Title: SREK1 (Splicing regulatory glutamine/lysine-rich protein 1) in Homo sapiens (entries 1 to 284 of 569)

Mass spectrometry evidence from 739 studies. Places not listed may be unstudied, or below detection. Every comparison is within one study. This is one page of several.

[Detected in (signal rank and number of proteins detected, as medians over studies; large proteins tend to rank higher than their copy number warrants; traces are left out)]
- neurons  rank 570 of 5800 (1 study)
- mammary xenograft tumor (Homo sapiens with Mus musculus)  rank 720 of 8100 (1 study)
- double-positive cells  rank 640 of 5800 (1 study)
- NALM-6 cells  rank 1100 of 8100 (1 study)
- KM12 cells  rank 970 of 5500 (2 studies, 810 to 1100)
- T-ALL cells  rank 1300 of 7500 (1 study)
- telencephalic organoids  rank 1200 of 5900 (1 study)
- NCI-H660 cells  rank 1600 of 9500 (1 study)
- KM12L4a cells  rank 1300 of 5600 (1 study)
- ACH-3P cells  rank 870 of 2600 (1 study)
- iPSC-derived neuronal cells  rank 1500 of 7600 (1 study)
- choroid plexus organoids  rank 1500 of 6300 (1 study)
- Merkel cell carcinoma xenograft tumor (Homo sapiens with Mus musculus)  rank 2000 of 11000 (1 study)
- PEO1 cells  rank 1600 of 6300 (1 study)
- H441 cells  rank 1700 of 7700 (2 studies, 820 to 2700)
- PSN1 cells  rank 1900 of 8900 (1 study)
- OV231 cells  rank 1700 of 7200 (1 study)
- HFFF-TERT fibroblasts (Homo sapiens with human cytomegalovirus)  rank 1500 of 5800 (1 study)
- NT2-D1 cells  rank 1400 of 4800 (1 study)
- OCI-Ly1 cells  rank 1800 of 7900 (1 study)
- HCT-15 cells  rank 1600 of 5900 (2 studies)
- pancreatic cancer cells  rank 1800 of 7000 (2 studies, 1300 to 2300)
- SK-N-BE(2)-C cells  rank 1500 of 4700 (1 study)
- MDA-MB-415 cells  rank 1400 of 4000 (1 study)
- fibroblasts (Homo sapiens with Murine respirovirus)  rank 1800 of 7300 (1 study)
- ARPE-19 cells  rank 2000 of 8300 (1 study)
- LM2 cells  rank 1900 of 7400 (1 study)
- HaCaT cells (Homo sapiens with Human alphaherpesvirus 1)  rank 1800 of 6600 (1 study)
- HMC3 cells  rank 2000 of 8100 (2 studies, 1700 to 2400)
- THP-1 macrophages (Homo sapiens with Vaccinia virus)  rank 1900 of 7200 (1 study)
- A549 cells (Homo sapiens with Severe acute respiratory syndrome coronavirus 2)  rank 1800 of 6000 (2 studies, 1700 to 1800)
- RKO cells  rank 1800 of 6500 (4 studies, 1100 to 3000)
- Ewing sarcoma cells  rank 2000 of 7300 (1 study)
- HK-2 cells  rank 1600 of 4600 (2 studies, 1000 to 2100)
- A673 cells  rank 1800 of 5900 (2 studies, 590 to 3000)
- A2780 cells  rank 2000 of 7300 (3 studies, 2000 to 3800)
- neural progenitor cells  rank 1900 of 6500 (4 studies, 620 to 3200)
- breast cell lines  rank 1200 of 2300 (1 study)
- NBL-S cells  rank 1500 of 3900 (1 study)
- medulloblastoma  rank 2100 of 7700 (2 studies, 2100 to 2200)
- medulloblastoma tumor  rank 2200 of 8300 (1 study)
- MCF10A cells  rank 2000 of 6800 (6 studies, 1700 to 5200)
- kidney organoids  rank 1500 of 3500 (1 study)
- TIG-3 cells  rank 2000 of 6700 (1 study)
- umbilical vein endothelial cells  rank 1900 of 5900 (3 studies, 590 to 3200)
- H1688 cells  rank 1200 of 2200 (1 study)
- HaCaT cells  rank 2000 of 6600 (3 studies, 1900 to 5100)
- SK-N-BE(2) cells  rank 2000 of 6600 (2 studies, 1900 to 2200)
- K029A cells  rank 2100 of 6600 (1 study)
- SCC-25 cells  rank 1400 of 3300 (1 study)
- T2 cells  rank 1700 of 4700 (1 study)
- MD55A3 cells  rank 2200 of 7700 (1 study)
- cancer cell lines  rank 2100 of 6900 (2 studies, 1500 to 2800)
- proximal tubular epithelial cells  rank 2000 of 6400 (1 study)
- neural stem cells  rank 2400 of 8400 (2 studies, 780 to 3900)
- OPM-2 cells  rank 2300 of 8100 (1 study)
- JeKo-1 cells  rank 1900 of 5500 (1 study)
- HEK293 Flp-In cells  rank 2400 of 8400 (1 study)
- peripheral blood leukemia cells  rank 2000 of 5600 (3 studies, 1900 to 2500)
- LS174T cells  rank 1800 of 4700 (2 studies, 1200 to 2400)
- pancreatic neuroendocrine neoplasm  rank 2200 of 7000 (1 study)
- SEM cells  rank 2400 of 8100 (1 study)
- HSC-6 cells  rank 1500 of 3200 (1 study)
- SW620 cells  rank 2100 of 6500 (5 studies, 1600 to 3800)
- embryonic stem cells  rank 2400 of 8100 (4 studies, 990 to 2900)
- DAOY cells  rank 2000 of 5900 (2 studies, 970 to 3100)
- VCaP cells  rank 2100 of 6300 (2 studies, 1700 to 2400)
- induced pluripotent stem cells  rank 2300 of 7800 (13 studies, middle half 1800 to 3300)
- cerebral organoids  rank 2000 of 5700 (8 studies, middle half 1200 to 2900)
- iPSC-derived neural cells  rank 2400 of 8300 (1 study)
- BeWo b30 cells  rank 1700 of 4000 (1 study)
- stem cell-derived cerebral organoids  rank 2000 of 5600 (1 study)
- lentoid bodies  rank 2500 of 8700 (1 study)
- colorectal cancer organoids  rank 2100 of 6200 (3 studies, 2000 to 3700)
- peripheral blood AML blasts  rank 2000 of 5500 (1 study)
- PeTa cells  rank 1600 of 3700 (1 study)
- tumor  rank 2200 of 6200 (1 study)
- urinary bladder  rank 1100 of 1600 (1 study)
- Calu-3 cells  rank 2400 of 7400 (2 studies, 2200 to 2600)
- HEK293 cells  rank 2200 of 6400 (39 studies, middle half 1800 to 3000)
- KBM-7 cells  rank 2400 of 7500 (1 study)
- GP2d cells  rank 2200 of 6200 (1 study)
- THP-1 cells  rank 2100 of 5900 (13 studies, middle half 1900 to 2700)
- colon organoids  rank 2400 of 7500 (1 study)
- LP-1 cells  rank 2500 of 8100 (1 study)
- SW1990 cells  rank 2400 of 7000 (1 study)
- iPSC-derived cardiomyocytes  rank 2300 of 6400 (4 studies, 1300 to 2900)
- Flp-In T-REx 293 cells  rank 2600 of 8300 (1 study)
- 1BR3-hTERT cells  rank 2400 of 7400 (1 study)
- OCI-AML2 cells  rank 2100 of 5200 (2 studies, 1300 to 2800)
- MCF-7 cells  rank 2200 of 5900 (21 studies, middle half 1800 to 3400)
- NCI-H929 cells  rank 2600 of 8500 (1 study)
- NT2 cells  rank 2200 of 6100 (2 studies, 1200 to 3200)
- Ramos cells  rank 2100 of 5500 (4 studies, 1800 to 4200)
- urothelial cells  rank 2500 of 7500 (1 study)
- BT-20 cells  rank 2200 of 6000 (2 studies, 2200 to 2300)
- cervical squamous cell carcinoma cells  rank 2300 of 6300 (1 study)
- patient-derived glioblastoma cells  rank 1800 of 4100 (1 study)
- HUVEC-CS cells  rank 2200 of 5900 (1 study)
- MEL202 R625G-DEG cells  rank 2600 of 7900 (1 study)
- prostate cancer cells  rank 2600 of 8400 (2 studies, 2200 to 3100)
- DLD-1 cells  rank 2200 of 5600 (6 studies, 1200 to 3300)
- NLF cells  rank 1700 of 3600 (1 study)
- SF188 cells  rank 1500 of 2800 (1 study)
- OV81.2 cells  rank 2500 of 7200 (1 study)
- colon cancer cells  rank 2300 of 6100 (1 study)
- U251 cells  rank 2400 of 6600 (2 studies, 2000 to 2800)
- A549-ACE2 cells  rank 2200 of 5700 (3 studies, 2100 to 3900)
- cultured breast cell line  rank 2400 of 6900 (1 study)
- LNCaP cells  rank 2300 of 6300 (5 studies, 1500 to 3900)
- Jurkat cells  rank 2400 of 6500 (13 studies, middle half 2100 to 3400)
- K562 cells  rank 2300 of 6200 (20 studies, middle half 2000 to 2700)
- CD4+ T cells  rank 2600 of 7700 (2 studies, 2000 to 3200)
- iPSC-derived cardiac cells  rank 2400 of 6800 (1 study)
- MCF7 and T47D cells  rank 2600 of 7400 (1 study)
- peripheral blood leukocytes  rank 1900 of 4100 (1 study)
- MIA PaCa-2 cells  rank 2300 of 6100 (8 studies, middle half 1900 to 2600)
- SNU-C5 cells (Homo sapiens with Escherichia coli)  rank 2900 of 9100 (1 study)
- lymphoma cell lines  rank 2900 of 9100 (1 study)
- SH-SY5Y cells  rank 2600 of 7500 (12 studies, middle half 1800 to 3000)
- KARPAS-45 cells  rank 1700 of 3400 (1 study)
- A549 cells (Homo sapiens with Simian adenovirus Y25 with Severe acute respiratory syndrome coronavirus 2)  rank 2400 of 6400 (1 study)
- CD8+ CAR-T cells  rank 2400 of 6400 (1 study)
- renal proximal tubular epithelial cells (Homo sapiens with BK polyomavirus)  rank 2600 of 7500 (1 study)
- renal proximal tubular epithelial cells  rank 2600 of 7500 (1 study)
- SUP-T1 cells  rank 1600 of 2700 (2 studies, 1200 to 1900)
- SW480 cells  rank 2500 of 6900 (7 studies, 1400 to 5600)
- JJN-3 cells  rank 2800 of 8400 (1 study)
- SW1463 cells  rank 2800 of 8600 (1 study)
- intermediate monocytes  rank 2000 of 4100 (1 study)
- fibroblasts (Homo sapiens with human cytomegalovirus)  rank 2500 of 6600 (1 study)
- NCI-H292 cells  rank 2400 of 6000 (1 study)
- iPSC-derived endothelial cells  rank 2500 of 6700 (1 study)
- P12-ICHIKAWA cells  rank 1800 of 3300 (1 study)
- Ishikawa cells  rank 2300 of 5400 (2 studies, 2200 to 2400)
- chronic lymphocytic leukemia cells  rank 2000 of 4000 (2 studies, 1500 to 2400)
- A549-ACE2 cells (Homo sapiens with Severe acute respiratory syndrome coronavirus 2)  rank 2300 of 5700 (3 studies, 2100 to 3900)
- skin  rank 2300 of 5200 (1 study)
- embryoid bodies  rank 2600 of 7200 (1 study)
- Hs 578T cells  rank 2300 of 5600 (2 studies, 2100 to 2600)
- CD34+ hematopoietic stem/progenitor cells  rank 2600 of 7000 (1 study)
- LOUCY cells  rank 1900 of 3600 (1 study)
- T-REx-293 cells  rank 2600 of 7100 (2 studies, 2400 to 2900)
- BJ-5ta cells  rank 2500 of 6400 (1 study)
- MV4-11 cells  rank 2500 of 6300 (6 studies, 1600 to 3800)
- RPMI-8226 cells  rank 2500 of 6200 (2 studies, 2000 to 2900)
- THP-1 cells (Homo sapiens with Semliki Forest virus)  rank 2200 of 4900 (1 study)
- iPSC-derived midbrain dopaminergic neurons  rank 2600 of 6800 (2 studies, 2100 to 3100)
- HL-60 cells  rank 2400 of 5500 (4 studies, 1500 to 3900)
- HEL92.1.7 cells  rank 2400 of 5800 (1 study)
- SUM159PT cells  rank 2400 of 5600 (5 studies, 1700 to 3900)
- urothelial cells (Homo sapiens with BK polyomavirus)  rank 2800 of 7500 (1 study)
- CD34+ bone marrow cells  rank 2000 of 4100 (1 study)
- HEK293T cells  rank 2400 of 5800 (33 studies, middle half 1900 to 2900)
- BE(2)-C cells  rank 2300 of 5400 (2 studies, 2000 to 2700)
- iPSC-derived midbrain progenitor cells  rank 2600 of 6700 (1 study)
- LUHMES cells  rank 2200 of 4700 (2 studies, 2000 to 2400)
- AML blasts  rank 2300 of 5000 (1 study)
- AML cells  rank 2400 of 5800 (4 studies, 1100 to 2900)
- iPSC-derived microglia  rank 2600 of 6500 (1 study)
- HCT116 cells  rank 2500 of 6000 (23 studies, middle half 2300 to 2600)
- Calu-3 cells (Homo sapiens with Severe acute respiratory syndrome coronavirus 2)  rank 2800 of 7400 (3 studies, 2200 to 3100)
- H1299 cells  rank 2500 of 5900 (2 studies, 1600 to 3400)
- ovarian clear cell carcinoma cells  rank 2500 of 6100 (1 study)
- A431 cells  rank 2900 of 8000 (2 studies, 2100 to 3600)
- spleen  rank 1800 of 3200 (1 study)
- BxPC-3 cells  rank 1900 of 3400 (2 studies)
- CCRF-CEM cells  rank 2000 of 3600 (1 study)
- gastric cancer cell lines  rank 2800 of 7500 (1 study)
- pericytes (Homo sapiens with Severe acute respiratory syndrome coronavirus 2)  rank 2600 of 6500 (1 study)
- MKN cells  rank 1500 of 2200 (1 study)
- HSB-2 cells  rank 1900 of 3300 (1 study)
- BT-549 cells  rank 2500 of 5900 (4 studies, 2000 to 3200)
- ALL-SIL cells  rank 1900 of 3300 (1 study)
- SK-N-BE(2) cells (Homo sapiens with Human alphaherpesvirus 3)  rank 2500 of 5600 (1 study)
- monocytes  rank 2000 of 3900 (1 study)
- hESC-derived organoids  rank 2800 of 7200 (1 study)
- Flp-In 293 cells  rank 2900 of 7700 (1 study)
- N/TERT-1 keratinocytes  rank 2700 of 6900 (1 study)
- LS1034 cells  rank 2900 of 7900 (1 study)
- cholangiocytes  rank 2900 of 7500 (1 study)
- HAP1 cells  rank 2800 of 7100 (11 studies, middle half 2500 to 3300)
- SNU-C5 cells  rank 2900 of 8000 (1 study)
- mobilized peripheral blood CD34+ cells  rank 3000 of 8300 (1 study)
- acute myeloid leukemia cells  rank 2200 of 4300 (1 study)
- PEER cells  rank 1900 of 3400 (1 study)
- KCNR cells  rank 3100 of 8700 (1 study)
- HFFF-TERT fibroblasts (Homo sapiens with Human betaherpesvirus 5)  rank 2800 of 7000 (2 studies, 2200 to 3400)
- OE33 cells  rank 2000 of 3700 (1 study)
- memory T cells  rank 2500 of 5500 (1 study)
- diffuse intrinsic pontine glioma cells  rank 1700 of 2600 (1 study)
- iPSC-derived neurons  rank 2800 of 6900 (5 studies, 1100 to 3700)
- cortical organoids  rank 2500 of 5500 (2 studies, 2200 to 2800)
- MDA-MB-231 cells  rank 2500 of 5300 (26 studies, middle half 2100 to 2800)
- HFFF-TERT fibroblasts  rank 2800 of 6900 (2 studies, 2400 to 3200)
- RD cells  rank 3000 of 7700 (2 studies, 2500 to 3500)
- cerebellum  rank 2100 of 3900 (1 study)
- HFFF-TERT fibroblasts (Homo sapiens with Vaccinia virus)  rank 2800 of 6900 (2 studies, 2500 to 3200)
- 143B cells  rank 2300 of 4500 (1 study)
- A549 cells  rank 2800 of 6900 (15 studies, middle half 2200 to 3400)
- VL-17A cells  rank 2700 of 6100 (1 study)
- Mast97 cells  rank 3200 of 8700 (1 study)
- iPSC-derived dopaminergic neurons  rank 3200 of 8800 (1 study)
- imBMEP-A cells  rank 2000 of 3500 (1 study)
- pericytes (Homo sapiens with Human immunodeficiency virus 1 with Severe acute respiratory syndrome coronavirus 2)  rank 2700 of 6500 (1 study)
- HPB-ALL cells  rank 1900 of 3200 (1 study)
- A375 cells  rank 2600 of 5900 (12 studies, middle half 2400 to 3300)
- HLE-B3 cells  rank 2300 of 4600 (1 study)
- naive pluripotent stem cells  rank 2200 of 4300 (1 study)
- HPAC cells  rank 2700 of 6100 (1 study)
- SW48 cells  rank 2000 of 3400 (1 study)
- glioblastoma stem cells  rank 1700 of 2500 (1 study)
- 293T cells (Homo sapiens with Severe acute respiratory syndrome coronavirus 2)  rank 3000 of 7600 (1 study)
- T47D cells  rank 2400 of 4800 (5 studies, 2000 to 2600)
- dermal microvascular endothelial cells  rank 2800 of 6700 (2 studies, 1900 to 3700)
- leukemic stem/progenitor cells  rank 3000 of 7800 (1 study)
- LM3 cells  rank 2500 of 5300 (1 study)
- aortic endothelial cells  rank 3200 of 8600 (1 study)
- MAST109 cells  rank 3200 of 8700 (1 study)
- EOL-1 cells  rank 2600 of 5900 (1 study)
- brain microvascular endothelial cells  rank 2800 of 6500 (2 studies, 2700 to 2900)
- HCC1937 cells  rank 2200 of 4100 (1 study)
- breast tumor  rank 2400 of 4700 (4 studies, 2100 to 3400)
- U2OS cells  rank 2800 of 6400 (15 studies, middle half 2200 to 3700)
- neuroblastoma cells  rank 2100 of 3800 (1 study)
- trophectoderm-like cells  rank 3200 of 8600 (1 study)
- MM.1S cells  rank 2600 of 5600 (8 studies, middle half 2200 to 3100)
- MOLT-16 cells  rank 2000 of 3400 (1 study)
- LS180 cells  rank 3600 of 11000 (1 study)
- iPSC-derived astrocytes  rank 2900 of 6800 (4 studies, 2200 to 3700)
- 293T cells  rank 3100 of 7600 (1 study)
- H460 cells  rank 1900 of 3000 (1 study)
- MOLM-13 cells  rank 2700 of 5800 (3 studies, 2100 to 3900)
- U937 cells  rank 2600 of 5400 (6 studies, 2400 to 3200)
- pericytes  rank 2800 of 6500 (1 study)
- HPAF-II cells  rank 2500 of 4900 (1 study)
- colorectal adenoma  rank 2500 of 5200 (2 studies, 2300 to 2800)
- NB4 cells  rank 2700 of 6000 (1 study)
- OVCAR-3 cells  rank 3300 of 8700 (2 studies, 2000 to 4600)
- AC16 cells (Homo sapiens with Severe acute respiratory syndrome coronavirus 2)  rank 2300 of 4400 (1 study)
- induced neurons  rank 2700 of 5900 (3 studies, 2100 to 4800)
- foreskin fibroblasts  rank 3000 of 7200 (1 study)
- SW480 and SW620 cells  rank 2100 of 3700 (1 study)
- HUVEC  rank 3100 of 7500 (4 studies, 2700 to 5300)
- EBC-1 cells  rank 3000 of 7100 (1 study)
- AsPC-1 cells  rank 2900 of 6700 (1 study)
- U1 cells (Homo sapiens with Human immunodeficiency virus 1)  rank 2900 of 6400 (1 study)
- heart  rank 1900 of 2800 (1 study)
- OCI-AML3 cells  rank 2600 of 5200 (2 studies, 2300 to 2900)
- PL-21 cells  rank 2700 of 5700 (1 study)
- keratinocytes  rank 2400 of 4500 (2 studies, 1700 to 3100)
- QH cells  rank 2100 of 3500 (1 study)
- Caco-2 cells (Homo sapiens with Severe acute respiratory syndrome coronavirus 2)  rank 2600 of 5200 (3 studies, 1700 to 3600)
- HepG2 cells  rank 2900 of 6400 (16 studies, middle half 2400 to 3500)
- A-498 cells  rank 3100 of 7400 (1 study)
- cultured cancer cells  rank 3300 of 8300 (1 study)
- SaOS-2 cells  rank 2700 of 5400 (2 studies, 750 to 4600)
- SK-MEL-147 cells  rank 3300 of 8000 (1 study)
- kidney tubular epithelial cells  rank 3500 of 9200 (1 study)
- AMO-1 cells  rank 2700 of 5300 (1 study)
- SK-N-SH cells (Homo sapiens with West Nile virus)  rank 2100 of 3200 (1 study)
- pluripotent stem cell-derived neurons  rank 2400 of 4100 (1 study)
- OVCAR-8 cells  rank 2900 of 6300 (2 studies, 2100 to 3800)
- SIG-M5 cells  rank 2800 of 5800 (1 study)
- kidney endothelial cells  rank 3400 of 8500 (1 study)
- brain endothelial cells  rank 3400 of 8500 (1 study)
- glioblastoma cells  rank 3100 of 6800 (4 studies, 2200 to 5000)
- Panc 10.05 cells  rank 2800 of 5500 (1 study)
- IGROV1 cells  rank 2700 of 5200 (1 study)
- PLB-985 cells  rank 2900 of 5900 (1 study)
- SD-1 cells  rank 2800 of 5700 (1 study)
- UT-7 cells  rank 2900 of 5900 (1 study)
- intestinal epithelial cell monolayers  rank 2800 of 5500 (1 study)
- IMR-90 cells  rank 3200 of 7500 (1 study)
- ML-2 cells  rank 2900 of 5800 (1 study)
- organotypic epidermis  rank 3100 of 6700 (1 study)
- naive T cells  rank 2800 of 5400 (1 study)
- TEX cells  rank 3100 of 6800 (1 study)
- endometrium  rank 2400 of 4000 (1 study)
- low-grade serous ovarian cancer cells  rank 2200 of 3400 (1 study)
- transplanted colon organoids  rank 3100 of 6700 (1 study)
- HSMM-C3 cells  rank 2400 of 4100 (1 study)
- LNCaP AI cells  rank 3100 of 6700 (1 study)
- lung endothelial cells  rank 3500 of 8500 (1 study)